# Gallus gallus AGPAT5 (PlsC domain-containing protein)

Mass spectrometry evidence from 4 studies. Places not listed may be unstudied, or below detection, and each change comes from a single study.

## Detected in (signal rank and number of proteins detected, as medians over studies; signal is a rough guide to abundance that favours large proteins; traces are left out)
midbrain [rank 3300 of 5800 (1 study)]
brain [rank 3700 of 6300 (1 study)]

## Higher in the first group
day 15 vs day 1 of chondrogenic culture [chondrogenic micromass cultures from chicken embryonic limb bud chondroprogenitor cells]: 2.1x (n=3)
day 6 vs day 1 of chondrogenic culture [chondrogenic micromass cultures from chicken embryonic limb bud chondroprogenitor cells]: 1.6x (n=3)

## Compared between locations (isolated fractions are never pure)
migrasomes (collagen) vs cell body [Gallus gallus embryo cells]: 2x higher (n=3)
migrasomes (trypsin) vs cell body [Gallus gallus embryo cells]: 1.9x higher (n=2)